Title: Mus musculus Tpm3-rs7, Tropomyosin 3, related sequence 7

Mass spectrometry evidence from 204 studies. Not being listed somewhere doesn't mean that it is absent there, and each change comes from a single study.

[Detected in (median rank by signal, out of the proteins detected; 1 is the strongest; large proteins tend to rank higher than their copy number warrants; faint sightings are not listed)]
abscess interface (Mus musculus with Staphylococcus aureus)	rank 13 of 2200 (1 study)
kidney abscess (Mus musculus with Staphylococcus aureus)	rank 14 of 2100 (1 study)
mIMCD-3 cells	rank 21 of 4700 (1 study)
kidney cortex	rank 16 of 1800 (1 study)
reprogrammed hepatocytes	rank 31 of 3800 (1 study)
MC3T3 cells	rank 13 of 480 (1 study)
peritoneal exudate cells	rank 46 of 4700 (1 study)
immortalized macrophages	rank 31 of 1900 (1 study)
bone marrow monocytes	rank 49 of 4100 (1 study)
osteoclasts	rank 55 of 3400 (1 study)
hematopoietic stem cells	rank 33 of 1200 (1 study)
superior mesenteric artery	rank 48 of 2400 (1 study)
heart endothelial cells	rank 30 of 820 (1 study)
peritoneal mast cells	rank 72 of 4700 (1 study)
immortalized bone marrow-derived macrophages	rank 60 of 3200 (2 studies, 54 to 67)
dorsal root ganglion macrophages	rank 47 of 1900 (1 study)
alveolar type 2 cells	rank 67 of 3700 (1 study)
skeletal muscle endothelial cells	rank 33 of 810 (1 study)
bone marrow-derived macrophages	rank 72 of 3500 (4 studies, 59 to 140)
spermatogonia	rank 89 of 4600 (1 study)
lung endothelial cells	rank 40 of 900 (1 study)
intestine	rank 96 of 5100 (2 studies, 89 to 100)
pulmonary artery smooth muscle cells	rank 67 of 2200 (1 study)
neocortex	rank 110 of 5100 (1 study)
liver sinusoidal endothelial cells	rank 120 of 6500 (1 study)
femur	rank 130 of 6200 (1 study)
bone marrow-derived macrophages (Mus musculus with Mycobacterium avium)	rank 84 of 2100 (1 study)
Th2 cells	rank 160 of 7200 (1 study)
hematopoietic progenitor cells	rank 150 of 6600 (1 study)
CD4+ T cells	rank 180 of 7100 (4 studies, 59 to 670)
colonic mucus	rank 82 of 1500 (1 study)
B cells	rank 120 of 3400 (1 study)
lymph node T cells	rank 190 of 7000 (1 study)
pelvis	rank 190 of 6100 (1 study)
forearm bone	rank 200 of 6400 (1 study)
jejunum	rank 180 of 5500 (2 studies, 110 to 260)
bone marrow myeloid cells	rank 45 of 300 (1 study)
seminal vesicle	rank 62 of 560 (1 study)
spinal cord stem cell cultures	rank 180 of 4900 (1 study)
embryonic fibroblasts	rank 210 of 6400 (10 studies, middle half 130 to 530)
pre-B cells	rank 150 of 3100 (1 study)
small intestine	rank 200 of 5200 (1 study)
large intestine	rank 250 of 7300 (1 study)
kidney glomerulus	rank 290 of 8800 (1 study)
CGR8 cells	rank 240 of 6000 (1 study)
3T3-L1 adipocytes	rank 170 of 3000 (1 study)
thymus	rank 280 of 8000 (1 study)
stomach	rank 290 of 7700 (2 studies, 260 to 320)
prefrontal cortex	rank 260 of 5100 (3 studies, 120 to 700)
forepaw	rank 150 of 1800 (1 study)
hepatocellular carcinoma tumor	rank 120 of 1100 (1 study)
mesangial cells	rank 220 of 3500 (1 study)
kidney medullary cells	rank 260 of 4200 (1 study)
glomerulus	rank 300 of 5300 (2 studies, 160 to 440)
lung tumor-derived cells	rank 180 of 1800 (1 study)
cortical cultures	rank 140 of 1100 (1 study)
brain endothelial cells	rank 290 of 3700 (6 studies, 35 to 1300)
subcutaneous white adipose tissue	rank 390 of 6100 (1 study)
Ba/F3 cells	rank 270 of 2900 (1 study)
calvaria	rank 340 of 4600 (1 study)
bone marrow inflammatory monocytes	rank 430 of 6700 (1 study)
Hoxb8-derived neutrophils	rank 330 of 3900 (1 study)
mixed forebrain culture	rank 310 of 3300 (1 study)
intestinal epithelial cells	rank 460 of 7300 (1 study)
skin	rank 280 of 2700 (3 studies, 140 to 520)
Hoxb8-derived macrophages	rank 380 of 4300 (1 study)
gonadal adipose tissue	rank 470 of 6400 (1 study)
circle of Willis	rank 380 of 4000 (1 study)
brain	rank 440 of 5400 (18 studies, middle half 360 to 1200)
Hoxb8 progenitor cells	rank 420 of 4800 (1 study)
periodontal ligament	rank 140 of 500 (1 study)
colon	rank 410 of 4100 (4 studies, 170 to 820)
cultured hippocampal neurons	rank 430 of 4400 (1 study)
primary myoblasts	rank 420 of 4100 (1 study)
kidney tubules	rank 510 of 6100 (2 studies, 500 to 520)
cancer-associated fibroblasts	rank 540 of 5500 (1 study)
cortico-hippocampal neurons	rank 470 of 4000 (1 study)
lacrimal gland	rank 290 of 1500 (1 study)
blood myeloid cells	rank 600 of 6000 (1 study)
hippocampal neurons	rank 700 of 7300 (2 studies, 260 to 1100)
podocytes	rank 630 of 5500 (2 studies, 340 to 910)
glomerular endothelial cells	rank 580 of 4000 (1 study)
small intestine epithelium	rank 640 of 4900 (1 study)
kidney (Mus musculus with Mouse kidney parvovirus)	rank 450 of 2100 (1 study)
thoracic aorta	rank 650 of 4400 (2 studies, 280 to 1000)
T cells	rank 720 of 5100 (2 studies, 250 to 1200)
type II pneumocytes	rank 420 of 1600 (1 study)
pancreatic islets	rank 750 of 5100 (2 studies, 58 to 1400)
neural progenitor cells	rank 350 of 1100 (1 study)
right atrium	rank 820 of 5500 (1 study)
cerebellum	rank 780 of 4800 (4 studies, 300 to 2600)
tail tendon	rank 550 of 2300 (1 study)
pancreas	rank 1100 of 7900 (1 study)
reticulocytes	rank 530 of 2000 (1 study)
left atrium	rank 920 of 5500 (1 study)
sperm	rank 890 of 4200 (3 studies, 470 to 1200)
glomeruli	rank 1400 of 9700 (1 study)
heart	rank 910 of 4200 (11 studies, middle half 640 to 1300)
left ventricle	rank 990 of 4800 (3 studies, 260 to 1200)
spinal cord neural stem cells	rank 1000 of 5400 (1 study)
right ventricle	rank 1100 of 4900 (3 studies, 270 to 1300)
LLC cells	rank 1100 of 5500 (1 study)
feces (microbial community with Mus musculus)	rank 440 of 750 (1 study)
forebrain	rank 690 of 1800 (1 study)
cortical neurons	rank 950 of 3300 (3 studies, 530 to 1000)
retinal progenitor cells	rank 1100 of 4700 (1 study)
tibialis anterior muscle	rank 940 of 3000 (1 study)
striatum	rank 790 of 2000 (3 studies, 640 to 1200)
retina	rank 990 of 3100 (5 studies, 400 to 1500)
oocytes	rank 1100 of 3500 (2 studies, 160 to 2000)
aortic arch	rank 780 of 1700 (1 study)
cerebrospinal fluid	rank 880 of 1900 (3 studies, 500 to 900)
B16 cells	rank 1500 of 5600 (1 study)
skeletal muscle	rank 1300 of 3600 (5 studies, 240 to 1900)
lens fiber cells	rank 1000 of 2300 (1 study)
TtT/GF cells	rank 1000 of 2000 (1 study)
skin fibroblasts	rank 1700 of 5400 (1 study)
ear dermis	rank 1100 of 2000 (1 study)
back skin dermis	rank 1100 of 1900 (1 study)
motor cortex	rank 1100 of 2100 (1 study)
primary neurons	rank 1800 of 5000 (2 studies, 130 to 3600)

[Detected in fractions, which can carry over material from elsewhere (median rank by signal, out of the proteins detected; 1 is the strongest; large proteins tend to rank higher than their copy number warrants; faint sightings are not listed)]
brain endothelial cells, culture medium	rank 34 of 2000 (1 study)
liver, post-nuclear supernatant	rank 110 of 3800 (1 study)
RAW264.7 cells, extracellular vesicles	rank 61 of 930 (1 study)
cancer-associated fibroblasts, culture medium	rank 130 of 3400 (1 study)
stem cells, chromatin	rank 170 of 4300 (1 study)
RAW264.7 cells, culture medium	rank 70 of 680 (1 study)
tail tendon, high salt/SDS extract	rank 95 of 1100 (1 study)
4T1 cells, microvesicles	rank 66 of 460 (1 study)
spleen macrophages, culture medium	rank 58 of 280 (1 study)
cerebral cortex, synaptosomes	rank 43 of 140 (1 study)
tail tendon, soluble fraction	rank 200 of 2600 (1 study)
reprogrammed hepatocytes, culture medium	rank 170 of 1700 (1 study)
dermal fibroblasts, culture medium	rank 110 of 510 (1 study)
fibroblasts, culture medium	rank 230 of 1900 (2 studies, 160 to 310)
heart left ventricle, soluble fraction	rank 330 of 3800 (1 study)
brain and spinal cord, myelin	rank 380 of 4400 (1 study)
brain endothelial cells, extracellular vesicles	rank 400 of 4900 (1 study)
brain, RNA-bound proteins (XRNAX)	rank 160 of 670 (1 study)
lung, insoluble fraction	rank 260 of 2000 (1 study)
lung, soluble fraction	rank 300 of 1900 (1 study)
primary hepatocytes, insoluble fraction	rank 340 of 2200 (1 study)
testis, 80S ribosomes	rank 320 of 1400 (1 study)
liver, mitochondria	rank 430 of 2000 (1 study)
cultured cancer cell lines, extracellular vesicles	rank 370 of 1400 (1 study)
spinal cord, insoluble fraction	rank 620 of 3800 (1 study)
pancreatic cancer cells, culture medium	rank 540 of 2800 (1 study)
cortical neuron neurites, neurites	rank 750 of 4500 (1 study)
MC3T3-E1 cells, matrix vesicles	rank 480 of 1600 (1 study)
brain, synaptoneurosomes	rank 810 of 4300 (1 study)
cortical neuron soma, soma	rank 1000 of 5800 (1 study)

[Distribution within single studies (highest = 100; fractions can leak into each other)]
mesangial cells 100, glomerular endothelial cells 29, podocytes 11
kidney 100, brain 69, liver 56
kidney 100, lung 78, liver 63, stomach 54, down to heart 18

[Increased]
Elp3 knockout vs control, both DMSO, in mouse EPP2 pancreatic cancer cells with doxycycline-induced Cas9: 1.5× (n=5)
wild-type Citrobacter rodentium infection vs uninfected, in intestinal epithelial cells isolated from the colon of mice: 1.3× (n=2)
unilateral ureteral obstruction vs sham operation, in kidney of adult mice: 1.9× (n=5)
high-fat diet, L-NAME and chronic hypoxia vs standard chow diet, in left ventricle of adult mice: 1.6× (n=5)
chronic hypoxia added to high-fat diet and L-NAME vs high-fat diet and L-NAME alone, in left ventricle of adult mice: 1.6× (n=5)
hepatocyte Tsc1 knockout with RagA GTP vs wild type, in livers of adult female mice after 24 h fasting: 1.7× (n=4)
E17 vs E15.5, in polysome fraction from neocortex of CD-1 mice: 1.8× (n=3)
postnatal day 15 vs day 10, in oocytes isolated from mouse ovaries: 4.8× (n=6)
high-fat diet, L-NAME and chronic hypoxia vs standard chow diet, in right ventricle of adult mice: 1.8× (n=4)
chronic hypoxia vs standard chow diet (normoxia), in right ventricle of adult mice: 1.6× (n=4)
chronic hypoxia added to high-fat diet and L-NAME vs high-fat diet and L-NAME alone, in right ventricle of adult mice: 1.6× (n=5)
4 weeks vs 1 week of age, in spleen of C57BL/6J mice: 1.6× (n=10)
smooth muscle-specific LRP1 knockout vs wild type, in superior mesenteric artery of 14-week-old mice: 3.3× (n=4)

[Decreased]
CD3/CD28 stimulation for 48 h vs not stimulated, Foxk1 knockout, in CD8+ T cells from wild-type mice: 1.9× (n=4)
day 3 vs day 0 of reprogramming, CYLD-deficient, in mouse embryonic fibroblasts and early iPSC colonies during reprogramming with Yamanaka factors: 1.8× (n=3)
Alpk3 W1538X mutant (control AAV9) vs wild type, in hearts of adult C57BL/6J mice: 1.5× (n=5)

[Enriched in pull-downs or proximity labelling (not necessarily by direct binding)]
alpha-adducin pull-down vs control IgG, in co-immunoprecipitates from cultured mouse hippocampal neurons (DIV 20): quantified only in adducin bait (n=2)
EGFP-Fis1 pull-down vs EGFP-OMP25 pull-down, in anti-GFP pull-downs from mouse fibroblasts expressing EGFP-tagged bait: 2.9× (n=3)
BMAL1 pull-down vs IgG, nucleolar fraction at ZT8, in pull-downs from nucleolar fractions of livers of wild-type mice vs pull-downs from pooled nucleoplasmic and nucleolar fractions of livers of wild-type mice: 2.4× (n=4)
3XFLAG-YAP pull-down vs 3XFLAG-Ruby pull-down, in anti-FLAG pull-downs from conditionally immortalized mouse podocytes (hsMPs) expressing 3XFLAG-tagged protein: quantified only in YAP bait (n=5)
3XFLAG-TAZ pull-down vs 3XFLAG-Ruby pull-down, in anti-FLAG pull-downs from conditionally immortalized mouse podocytes (hsMPs) expressing 3XFLAG-tagged protein: quantified only in TAZ bait (n=5)
poly(A:U) vs poly(U), in nucleic acid affinity pull-downs from lysates of mouse RAW 264.7 macrophages: 5× (n=4)

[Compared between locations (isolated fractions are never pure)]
brain capillary fraction vs whole brain lysate, in Mus musculus: 1.9× higher (n=4)
kidney vs brain, in Mus musculus: 1.4× higher (n=2)
mesangial cells vs endothelial cells, in Mus musculus: 3× higher (n=5)